**VIT_18s0001g03230 N-acyl-L-amino-acid amidohydrolase in Vitis vinifera [F6H0T0]**

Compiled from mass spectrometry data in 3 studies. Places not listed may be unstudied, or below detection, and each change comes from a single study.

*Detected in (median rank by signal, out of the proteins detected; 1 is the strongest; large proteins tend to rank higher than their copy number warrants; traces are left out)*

• berry skin (Vitis vinifera with Vitis labrusca) | #420 of 820 (1 study)
• leaf petiole (Vitis vinifera with Grapevine red blotch virus) | #2100 of 4000 (1 study)
• leaf petiole | #2100 of 3900 (1 study)
• leaf | #1900 of 2900 (1 study)
• leaf (Vitis vinifera with Grapevine red blotch virus) | #1900 of 3000 (1 study)

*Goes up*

• veraison vs pre-veraison [berry mesocarp of Niagara Rosada grapevine]: 4.9-fold (n=3)
• post-veraison vs pre-veraison [berry mesocarp of Niagara Rosada grapevine]: 3.7-fold (n=3)